== At2g32640 Lycopene beta/epsilon cyclase protein in Arabidopsis thaliana [AT2G32640] ==

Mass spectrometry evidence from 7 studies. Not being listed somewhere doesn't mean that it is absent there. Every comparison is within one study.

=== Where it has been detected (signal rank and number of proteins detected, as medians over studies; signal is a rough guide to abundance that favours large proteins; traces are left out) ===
shoot: #1700 of 6100 (2 studies, 1100 to 2300)
seedling: #2500 of 4300 (2 studies, 2100 to 2900)

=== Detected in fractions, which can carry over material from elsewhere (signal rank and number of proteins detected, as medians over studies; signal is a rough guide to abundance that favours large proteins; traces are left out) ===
shoot, thylakoids: #580 of 2600 (1 study)

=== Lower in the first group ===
ciaf1-1 mutant vs wild type Col-0 [leaves of mature rosette of Arabidopsis thaliana]: 1.4x (n=2)
pNHP1 line vs wild type [leaves of 28-day-old Arabidopsis thaliana plants]: 1.5x (n=3)
pNHP2 line vs wild type [leaves of 28-day-old Arabidopsis thaliana plants]: 1.6x (n=3)
150 mM NaCl for 2 days vs untreated, in Col-0 [seedlings of Arabidopsis thaliana Col-0]: 2.6x (n=3)